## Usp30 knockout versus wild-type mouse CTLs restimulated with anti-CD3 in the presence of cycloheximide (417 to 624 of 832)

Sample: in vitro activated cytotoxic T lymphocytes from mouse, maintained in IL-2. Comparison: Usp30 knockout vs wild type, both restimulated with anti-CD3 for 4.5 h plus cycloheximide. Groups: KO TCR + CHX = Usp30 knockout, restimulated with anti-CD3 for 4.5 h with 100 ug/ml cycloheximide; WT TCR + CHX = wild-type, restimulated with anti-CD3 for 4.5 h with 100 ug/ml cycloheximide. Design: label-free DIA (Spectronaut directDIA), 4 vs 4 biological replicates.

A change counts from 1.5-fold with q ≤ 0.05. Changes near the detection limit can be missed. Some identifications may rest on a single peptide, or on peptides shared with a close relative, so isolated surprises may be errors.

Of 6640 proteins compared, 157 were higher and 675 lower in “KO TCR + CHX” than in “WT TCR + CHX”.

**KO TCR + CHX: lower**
gene name	accession	description	factor	same direction in	q
Lrpprc	Q6PB66	Leucine-rich PPR motif-containing protein, mitochondrial	4.1-fold	4/4	2e-07
Ndufa3	Q9CQ91	NADH dehydrogenase [ubiquinone] 1 alpha subcomplex subunit 3	4.1-fold	4/4	5e-05
Shmt2	Q9CZN7	Serine hydroxymethyltransferase, mitochondrial	4.1-fold	4/4	2e-07
Fis1	Q9CQ92	Mitochondrial fission 1 protein	4.1-fold	4/4	0.001
Hsdl1	Q8BTX9	Inactive hydroxysteroid dehydrogenase-like protein 1	4.1-fold	4/4	0.0003
Slc25a5	P51881	ADP/ATP translocase 2	4-fold	4/4	2e-07
Acot9	Q9R0X4	Acyl-coenzyme A thioesterase 9, mitochondrial	4-fold	4/4	7e-05
Fam136a	Q9CR98	Protein FAM136A	4-fold	4/4	8e-06
Slc25a13	Q9QXX4	Electrogenic aspartate/glutamate antiporter SLC25A13, mitochondrial	4-fold	4/4	3e-06
Slc25a30	Q9CR58	Kidney mitochondrial carrier protein 1	4-fold	3/3	0.005
Ccdc127	Q3TC33	Coiled-coil domain-containing protein 127	4-fold	4/4	0.01
Gatd3	Q9D172	Glutamine amidotransferase-like class 1 domain-containing protein 3, mitochondrial	4-fold	4/4	7e-06
Lonp1	Q8CGK3	Lon protease homolog, mitochondrial	4-fold	4/4	0.03
Elapor1	A2AFS3	Endosome/lysosome-associated apoptosis and autophagy regulator 1	4-fold	4/4	0.002
Mrpl53	Q9D1H8	Large ribosomal subunit protein mL53	3.9-fold	4/4	0.001
Cisd1	Q91WS0	CDGSH iron-sulfur domain-containing protein 1	3.9-fold	4/4	4e-06
Dlst	Q9D2G2	Dihydrolipoyllysine-residue succinyltransferase component of 2-oxoglutarate dehydrogenase complex, mitochondrial	3.9-fold	4/4	5e-07
Tamm41	Q3TUH1	Phosphatidate cytidylyltransferase, mitochondrial	3.9-fold	4/4	0.004
Hccs	P53702	Holocytochrome c-type synthase	3.9-fold	4/4	0.004
Cs	Q9CZU6	Citrate synthase, mitochondrial	3.9-fold	4/4	6e-07
Mrps26	Q80ZS3	Small ribosomal subunit protein mS26	3.9-fold	4/4	2e-05
Uqcrq	Q9CQ69	Cytochrome b-c1 complex subunit 8	3.9-fold	4/4	4e-06
Maip1	Q8BHE8	m-AAA protease-interacting protein 1, mitochondrial	3.9-fold	4/4	0.005
Ccdc51	Q3URS9	Mitochondrial potassium channel	3.9-fold	4/4	0.0001
Supv3l1	Q80YD1	ATP-dependent RNA helicase SUPV3L1, mitochondrial	3.9-fold	4/4	2e-06
Cox5a	P12787	Cytochrome c oxidase subunit 5A, mitochondrial	3.9-fold	4/4	0.003
Sdha	Q8K2B3	Succinate dehydrogenase [ubiquinone] flavoprotein subunit, mitochondrial	3.9-fold	4/4	2e-06
Atp6ap1	Q9R1Q9	V-type proton ATPase subunit S1	3.8-fold	4/4	0.03
Mccc2	Q3ULD5	Methylcrotonoyl-CoA carboxylase beta chain, mitochondrial	3.8-fold	4/4	0.003
Dbt	P53395	Lipoamide acyltransferase component of branched-chain alpha-keto acid dehydrogenase complex, mitochondrial	3.8-fold	4/4	9e-07
Acaa2	Q8BWT1	3-ketoacyl-CoA thiolase, mitochondrial	3.8-fold	4/4	2e-06
Ndufb4	Q9CQC7	NADH dehydrogenase [ubiquinone] 1 beta subcomplex subunit 4	3.8-fold	4/4	0.0003
Abcb7	Q61102	Iron-sulfur clusters transporter ABCB7, mitochondrial	3.8-fold	4/4	0.0006
Lyrm7	Q9DA03	Complex III assembly factor LYRM7	3.8-fold	4/4	0.0001
Mindy2	Q6PDI6	Ubiquitin carboxyl-terminal hydrolase MINDY-2	3.8-fold	4/4	0.006
Htra2	Q9JIY5	Serine protease HTRA2, mitochondrial	3.8-fold	4/4	5e-05
Ndufaf7	Q9CWG8	Protein arginine methyltransferase NDUFAF7, mitochondrial	3.7-fold	4/4	0.006
Idh3a	Q9D6R2	Isocitrate dehydrogenase [NAD] subunit alpha, mitochondrial	3.7-fold	4/4	2e-05
Ndufs5	Q99LY9	NADH dehydrogenase [ubiquinone] iron-sulfur protein 5	3.7-fold	4/4	3e-05
Sucla2	Q9Z2I9	Succinate--CoA ligase [ADP-forming] subunit beta, mitochondrial	3.7-fold	4/4	7e-06
Gcsh	Q91WK5	Glycine cleavage system H protein, mitochondrial	3.7-fold	4/4	7e-05
Hpse	Q6YGZ1	Heparanase	3.7-fold	4/4	0.0008
St6gal1	Q64685	Beta-galactoside alpha-2,6-sialyltransferase 1	3.7-fold	2/2	0.01
Micu1	Q8VCX5	Calcium uptake protein 1, mitochondrial	3.7-fold	4/4	0.005
Atp5pd	Q9DCX2	ATP synthase peripheral stalk subunit d, mitochondrial	3.7-fold	4/4	2e-05
Ndufv1	Q91YT0	NADH dehydrogenase [ubiquinone] flavoprotein 1, mitochondrial	3.7-fold	4/4	7e-07
Mrps16	Q9CPX7	Small ribosomal subunit protein bS16m	3.6-fold	4/4	0.0003
Pmpcb	Q9CXT8	Mitochondrial-processing peptidase subunit beta	3.6-fold	4/4	5e-05
Mrpl45	Q9D0Q7	Large ribosomal subunit protein mL45	3.6-fold	4/4	4e-05
Pdha1	P35486	Pyruvate dehydrogenase E1 component subunit alpha, somatic form, mitochondrial	3.6-fold	4/4	2e-06
Smim20	D3Z7Q2	Small integral membrane protein 20	3.6-fold	2/2	0.004
Ivd	Q9JHI5	Isovaleryl-CoA dehydrogenase, mitochondrial	3.6-fold	4/4	0.0007
Echs1	Q8BH95	Enoyl-CoA hydratase, mitochondrial	3.6-fold	4/4	2e-06
Cox15	Q8BJ03	Heme A synthase COX15	3.5-fold	4/4	0.0007
Slc25a3	Q8VEM8	Solute carrier family 25 member 3	3.5-fold	4/4	1e-06
Hmgcl	P38060	Hydroxymethylglutaryl-CoA lyase, mitochondrial	3.5-fold	4/4	0.0003
Mrps18b	Q99N84	Small ribosomal subunit protein mS40	3.5-fold	4/4	0.0004
Kdm5c	P41230	Lysine-specific demethylase 5C	3.5-fold	4/4	0.03
Slc25a24	Q8BMD8	Mitochondrial adenyl nucleotide antiporter SLC25A24	3.5-fold	4/4	3e-06
Acadsb	Q9DBL1	Short/branched chain specific acyl-CoA dehydrogenase, mitochondrial	3.5-fold	4/4	3e-05
Idh3g	P70404	Isocitrate dehydrogenase [NAD] subunit gamma 1, mitochondrial	3.5-fold	4/4	2e-07
Acot13	Q9CQR4	Acyl-coenzyme A thioesterase 13	3.4-fold	4/4	0.0001
Mtnd4	P03911	NADH-ubiquinone oxidoreductase chain 4	3.4-fold	4/4	0.003
Atp5pf	P97450	ATP synthase peripheral stalk subunit F6, mitochondrial	3.4-fold	4/4	0.003
Gpd2	Q64521	Glycerol-3-phosphate dehydrogenase, mitochondrial	3.4-fold	4/4	1e-05
Slc25a11	Q9CR62	Mitochondrial 2-oxoglutarate/malate carrier protein	3.4-fold	4/4	7e-06
Ogdh	Q60597	2-oxoglutarate dehydrogenase complex component E1	3.4-fold	4/4	2e-07
Sepsecs	Q6P6M7	O-phosphoseryl-tRNA(Sec) selenium transferase	3.4-fold	4/4	1e-06
Bdh1	Q80XN0	D-beta-hydroxybutyrate dehydrogenase, mitochondrial	3.4-fold	4/4	0.004
Mgst3	Q9CPU4	Glutathione S-transferase 3, mitochondrial	3.4-fold	4/4	0.05
Hadhb	Q99JY0	Trifunctional enzyme subunit beta, mitochondrial	3.4-fold	4/4	4e-06
Ndufa2	Q9CQ75	NADH dehydrogenase [ubiquinone] 1 alpha subcomplex subunit 2	3.3-fold	4/4	9e-05
Aars2	Q14CH7	Alanine--tRNA ligase, mitochondrial	3.3-fold	4/4	0.02
Tmem11	Q8BK08	Transmembrane protein 11, mitochondrial	3.3-fold	4/4	2e-05
Apoo	Q9DCZ4	MICOS complex subunit Mic26	3.3-fold	4/4	3e-05
Dhdds	Q99KU1	Dehydrodolichyl diphosphate synthase complex subunit Dhdds	3.3-fold	3/3	0.005
Sfxn3	Q91V61	Sideroflexin-3	3.3-fold	4/4	0.01
Cep170b	Q80U49	Centrosomal protein of 170 kDa protein B	3.3-fold	4/4	4e-05
Cyba	Q61462	Cytochrome b-245 light chain	3.3-fold	4/4	0.01
Ifitm1	Q9D103	Interferon-induced transmembrane protein 1	3.3-fold	4/4	0.0002
Aifm1	Q9Z0X1	Apoptosis-inducing factor 1, mitochondrial	3.3-fold	4/4	5e-05
Dock1	Q8BUR4	Dedicator of cytokinesis protein 1	3.2-fold	4/4	0.0002
Hspd1	P63038	60 kDa heat shock protein, mitochondrial	3.2-fold	4/4	2e-07
Cpt1a	P97742	Carnitine O-palmitoyltransferase 1, liver isoform	3.2-fold	4/4	0.02
Glud1	P26443	Glutamate dehydrogenase 1, mitochondrial	3.2-fold	4/4	4e-06
Immt	Q8CAQ8	MICOS complex subunit Mic60	3.2-fold	4/4	1e-05
Abhd11	Q8K4F5	sn-1-specific diacylglycerol lipase ABHD11	3.2-fold	4/4	0.009
Scin	Q60604	Scinderin	3.2-fold	4/4	0.004
Oxa1l	Q8BGA9	Mitochondrial inner membrane protein OXA1L	3.2-fold	4/4	0.0007
Ppif	Q99KR7	Peptidyl-prolyl cis-trans isomerase F, mitochondrial	3.2-fold	4/4	0.0001
Acat1	Q8QZT1	Acetyl-CoA acetyltransferase, mitochondrial	3.2-fold	4/4	5e-06
S100a4	P07091	Protein S100-A4	3.2-fold	4/4	0.0005
Acads	Q07417	Short-chain specific acyl-CoA dehydrogenase, mitochondrial	3.2-fold	4/4	1e-06
Ndufa12	Q7TMF3	NADH dehydrogenase [ubiquinone] 1 alpha subcomplex subunit 12	3.2-fold	4/4	0.008
Clpp	O88696	ATP-dependent Clp protease proteolytic subunit, mitochondrial	3.2-fold	4/4	3e-06
Pmpca	Q9DC61	Mitochondrial-processing peptidase subunit alpha	3.2-fold	4/4	7e-07
Timm13	P62075	Mitochondrial import inner membrane translocase subunit Tim13	3.2-fold	4/4	8e-05
Atp5pb	Q9CQQ7	ATP synthase peripheral stalk subunit b, mitochondrial	3.1-fold	4/4	0.0002
Slc25a10	Q9QZD8	Mitochondrial dicarboxylate carrier	3.1-fold	4/4	0.0005
Slc25a12	Q8BH59	Electrogenic aspartate/glutamate antiporter SLC25A12, mitochondrial	3.1-fold	4/4	4e-06
Gls	D3Z7P3	Glutaminase kidney isoform, mitochondrial	3.1-fold	4/4	7e-05
Abcd1	P48410	ATP-binding cassette sub-family D member 1	3.1-fold	4/4	0.0003
Sfxn2	Q925N2	Sideroflexin-2	3.1-fold	4/4	0.0004
Uqcrc2	Q9DB77	Cytochrome b-c1 complex subunit 2, mitochondrial	3.1-fold	4/4	8e-07
C1qbp	O35658	Complement component 1 Q subcomponent-binding protein, mitochondrial	3.1-fold	4/4	4e-06
Acsf2	Q8VCW8	Medium-chain acyl-CoA ligase ACSF2, mitochondrial	3.1-fold	4/4	0.0002
Mrpl57	Q9CQF8	Large ribosomal subunit protein mL63	3.1-fold	3/3	0.002
Samm50	Q8BGH2	Sorting and assembly machinery component 50 homolog	3.1-fold	4/4	0.0004
Aco2	Q99KI0	Aconitate hydratase, mitochondrial	3.1-fold	4/4	7e-06
Gatc	Q8CBY0	Glutamyl-tRNA(Gln) amidotransferase subunit C, mitochondrial	3-fold	3/3	0.02
Ube3b	Q9ES34	Ubiquitin-protein ligase E3B	3-fold	4/4	0.01
Timm10	P62073	Mitochondrial import inner membrane translocase subunit Tim10	3-fold	4/4	0.0007
Pdp2	Q504M2	[Pyruvate dehydrogenase [acetyl-transferring]]-phosphatase 2, mitochondrial	3-fold	4/4	0.001
Txn2	P97493	Thioredoxin, mitochondrial	3-fold	4/4	0.02
Acad10	Q8K370	Acyl-CoA dehydrogenase family member 10	3-fold	4/4	0.005
Mrpl19	Q9D338	Large ribosomal subunit protein bL19m	3-fold	4/4	0.0006
Gatb	Q99JT1	Glutamyl-tRNA(Gln) amidotransferase subunit B, mitochondrial	3-fold	3/3	0.0007
Timm44	O35857	Mitochondrial import inner membrane translocase subunit TIM44	3-fold	4/4	3e-06
Eci1	P42125	Enoyl-CoA delta isomerase 1, mitochondrial	3-fold	4/4	0.0001
Gcdh	Q60759	Glutaryl-CoA dehydrogenase, mitochondrial	3-fold	4/4	7e-06
Atp5f1d	Q9D3D9	ATP synthase F(1) complex subunit delta, mitochondrial	3-fold	4/4	0.0002
Fahd2a	Q3TC72	Oxaloacetate tautomerase Fahd2a, mitochondrial	3-fold	4/4	0.0006
Etfa	Q99LC5	Electron transfer flavoprotein subunit alpha, mitochondrial	3-fold	4/4	2e-07
Bphl	Q8R164	Serine hydrolase BPHL	3-fold	4/4	0.008
Spryd4	Q91WK1	SPRY domain-containing protein 4	3-fold	4/4	0.0002
Pccb	Q99MN9	Propionyl-CoA carboxylase beta chain, mitochondrial	3-fold	4/4	3e-06
Pdhb	Q9D051	Pyruvate dehydrogenase E1 component subunit beta, mitochondrial	3-fold	4/4	2e-06
Aldh18a1	Q9Z110	Delta-1-pyrroline-5-carboxylate synthase	3-fold	4/4	1e-06
Mrpl18	Q9CQL5	Large ribosomal subunit protein uL18m	3-fold	4/4	2e-06
Grpel1	Q99LP6	GrpE protein homolog 1, mitochondrial	3-fold	4/4	0.002
Diablo	Q9JIQ3	Diablo IAP-binding mitochondrial protein	3-fold	4/4	5e-05
Timm8a1	Q9WVA2	Mitochondrial import inner membrane translocase subunit Tim8 A	2.9-fold	4/4	0.006
Plod2	Q9R0B9	Procollagen-lysine,2-oxoglutarate 5-dioxygenase 2	2.9-fold	4/4	0.0001
Mpc1	P63030	Mitochondrial pyruvate carrier 1	2.9-fold	4/4	0.0006
Hdhd5	Q91WM2	Haloacid dehalogenase-like hydrolase domain-containing 5	2.9-fold	4/4	0.007
Vdac2	Q60930	Non-selective voltage-gated ion channel VDAC2	2.9-fold	4/4	1e-05
Mtx1	P47802	Metaxin-1	2.9-fold	4/4	5e-05
H2-DMb1	P35737	Class II histocompatibility antigen, M beta 1 chain	2.9-fold	4/4	0.01
Cd68	P31996	Macrosialin	2.9-fold	3/3	0.02
Spats2	Q8K1N4	Spermatogenesis-associated serine-rich protein 2	2.9-fold	4/4	0.0008
Cox17	P56394	Cytochrome c oxidase copper chaperone	2.9-fold	4/4	0.02
Pex11b	Q9Z210	Peroxisomal membrane protein 11B	2.9-fold	4/4	3e-05
Slc2a3	P32037	Solute carrier family 2, facilitated glucose transporter member 3	2.9-fold	4/4	0.0003
Gatm	Q9D964	Glycine amidinotransferase, mitochondrial	2.9-fold	4/4	5e-05
Hmgcs1	Q8JZK9	Hydroxymethylglutaryl-CoA synthase, cytoplasmic	2.9-fold	4/4	2e-06
Atad3a	Q925I1	ATPase family AAA domain-containing protein 3A	2.8-fold	4/4	9e-06
Rrm1	P07742	Ribonucleoside-diphosphate reductase large subunit	2.8-fold	4/4	3e-06
Abcd3	P55096	ATP-binding cassette sub-family D member 3	2.8-fold	4/4	0.002
Acss1	Q99NB1	Acetyl-coenzyme A synthetase 2-like, mitochondrial	2.8-fold	4/4	0.05
Pycr1	Q922W5	Pyrroline-5-carboxylate reductase 1, mitochondrial	2.8-fold	4/4	0.007
Cyp51a1	Q8K0C4	Lanosterol 14-alpha demethylase	2.8-fold	4/4	0.0002
Nme3	Q9WV85	Nucleoside diphosphate kinase 3	2.8-fold	4/4	0.0002
Mthfd1l	Q3V3R1	Monofunctional C1-tetrahydrofolate synthase, mitochondrial	2.8-fold	4/4	5e-07
Dhodh	O35435	Dihydroorotate dehydrogenase (quinone), mitochondrial	2.8-fold	4/4	0.0001
Slc25a35	Q5SWT3	Solute carrier family 25 member 35	2.8-fold	4/4	0.001
Csrp2	P97314	Cysteine and glycine-rich protein 2	2.8-fold	4/4	0.0006
Idh2	P54071	Isocitrate dehydrogenase [NADP], mitochondrial	2.7-fold	4/4	3e-06
Hsd17b10	O08756	3-hydroxyacyl-CoA dehydrogenase type-2	2.7-fold	4/4	0.0009
Tbrg4	Q91YM4	FAST kinase domain-containing protein 4	2.7-fold	4/4	0.004
Rpusd4	Q9CWX4	Pseudouridylate synthase RPUSD4, mitochondrial	2.7-fold	4/4	0.0007
Mrpl40	Q9Z2Q5	Large ribosomal subunit protein mL40	2.7-fold	4/4	0.0004
Iars2	Q8BIJ6	Isoleucine--tRNA ligase, mitochondrial	2.7-fold	4/4	2e-06
Dnaja3	Q99M87	DnaJ homolog subfamily A member 3, mitochondrial	2.7-fold	4/4	1e-05
Pnpt1	Q8K1R3	Polyribonucleotide nucleotidyltransferase 1, mitochondrial	2.7-fold	4/4	5e-06
Tsfm	Q9CZR8	Elongation factor Ts, mitochondrial	2.7-fold	4/4	9e-06
Opa1	P58281	Dynamin-like GTPase OPA1, mitochondrial	2.7-fold	4/4	0.0002
Cxcr4	P70658	C-X-C chemokine receptor type 4	2.7-fold	4/4	0.01
Acadvl	P50544	Very long-chain specific acyl-CoA dehydrogenase, mitochondrial	2.7-fold	4/4	3e-06
Atp5f1b	P56480	ATP synthase F(1) complex catalytic subunit beta, mitochondrial	2.7-fold	4/4	2e-07
Etfb	Q9DCW4	Electron transfer flavoprotein subunit beta	2.7-fold	4/4	3e-06
Idh3b	Q91VA7	Isocitrate dehydrogenase [NAD] subunit, mitochondrial	2.6-fold	4/4	2e-05
Tbc1d8b	A3KGB4	TBC1 domain family member 8B	2.6-fold	4/4	0.03
Oat	P29758	Ornithine aminotransferase, mitochondrial	2.6-fold	4/4	4e-06
Mrpl39	Q9JKF7	Large ribosomal subunit protein mL39	2.6-fold	4/4	1e-05
Armc10	Q9D0L7	Armadillo repeat-containing protein 10	2.6-fold	4/4	0.002
Fars2	Q99M01	Phenylalanine--tRNA ligase, mitochondrial	2.6-fold	4/4	0.01
Synj2bp	Q9D6K5	Synaptojanin-2-binding protein	2.6-fold	4/4	0.03
Ctsw	P56203	Cathepsin W	2.6-fold	4/4	0.001
Sod2	P09671	Superoxide dismutase [Mn], mitochondrial	2.6-fold	4/4	1e-05
Ireb2	Q811J3	Iron-responsive element-binding protein 2	2.6-fold	4/4	0.009
Chchd3	Q9CRB9	MICOS complex subunit Mic19	2.6-fold	4/4	0.001
Tfam	P40630	Transcription factor A, mitochondrial	2.5-fold	4/4	0.001
Selenbp1	P17563	Methanethiol oxidase	2.5-fold	4/4	0.03
Pitrm1	Q8K411	Presequence protease, mitochondrial	2.5-fold	4/4	0.0007
Comtd1	Q8BIG7	Catechol O-methyltransferase domain-containing protein 1	2.5-fold	4/4	3e-05
Slc25a20	Q9Z2Z6	Mitochondrial carnitine/acylcarnitine carrier protein	2.5-fold	4/4	0.04
Clec2d	Q91V08	C-type lectin domain family 2 member D	2.5-fold	4/4	0.006
Hk1	P17710	Hexokinase-1	2.5-fold	4/4	7e-06
Trap1	Q9CQN1	Heat shock protein 75 kDa, mitochondrial	2.5-fold	4/4	0.001
Maoa	Q64133	Amine oxidase [flavin-containing] A	2.5-fold	4/4	0.004
Mrps2	Q924T2	Small ribosomal subunit protein uS2m	2.5-fold	4/4	0.02
E2f4	Q8R0K9	Transcription factor E2F4	2.4-fold	4/4	0.01
Rhot2	Q8JZN7	Mitochondrial Rho GTPase 2	2.4-fold	4/4	8e-06
Hscb	Q8K3A0	Iron-sulfur cluster co-chaperone protein HscB	2.4-fold	4/4	0.0002
Mccc1	Q99MR8	Methylcrotonoyl-CoA carboxylase subunit alpha, mitochondrial	2.4-fold	4/4	0.05
P4ha2	Q60716	Prolyl 4-hydroxylase subunit alpha-2	2.4-fold	4/4	0.002
Slc25a51	Q5HZI9	Mitochondrial nicotinamide adenine dinucleotide transporter SLC25A51	2.4-fold	4/4	0.006
Atad1	Q9D5T0	Outer mitochondrial transmembrane helix translocase	2.4-fold	4/4	1e-05
Uqcrc1	Q9CZ13	Cytochrome b-c1 complex subunit 1, mitochondrial	2.4-fold	4/4	8e-07
Flvcr1	B2RXV4	Choline/ethanolamine transporter FLVCR1	2.4-fold	3/3	0.04
Parl	Q5XJY4	Presenilin-associated rhomboid-like protein, mitochondrial	2.4-fold	4/4	0.0008
Slc25a32	Q8BMG8	Solute carrier family 25 member 32	2.4-fold	4/4	0.04
Nnt	Q61941	NAD(P) transhydrogenase, mitochondrial	2.4-fold	4/4	5e-05
Lars2	Q8VDC0	Probable leucine--tRNA ligase, mitochondrial	2.4-fold	4/4	0.005
Mars2	Q499X9	Methionine--tRNA ligase, mitochondrial	2.4-fold	4/4	0.0002
Mipep	A6H611	Mitochondrial intermediate peptidase	2.3-fold	4/4	0.0003
Sgk3	Q9ERE3	Serine/threonine-protein kinase Sgk3	2.3-fold	4/4	0.0007
Mtnd1	P03888	NADH-ubiquinone oxidoreductase chain 1	2.3-fold	4/4	0.004